# ABC transporter family protein (TGGT1_269000), Toxoplasma gondii

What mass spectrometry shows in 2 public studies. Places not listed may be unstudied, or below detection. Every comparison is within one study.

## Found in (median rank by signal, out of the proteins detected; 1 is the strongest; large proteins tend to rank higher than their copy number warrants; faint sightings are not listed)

tachyzoites | rank 2500 of 5300 (1 study)

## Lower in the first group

Toxoplasma gondii tachyzoites (RH dKU80 background) complemented with TgPRO, grown in human fibroblasts and isolated | RNA-binding-deficient TgPRO mutant vs wild-type TgPRO, both at ambient 21% oxygen | 1.6-fold (n=3)
Toxoplasma gondii tachyzoites (RH dKU80 background) complemented with TgPRO, grown in human fibroblasts and isolated | 1% oxygen vs 21% oxygen, in parasites with wild-type TgPRO | 1.4-fold (n=3)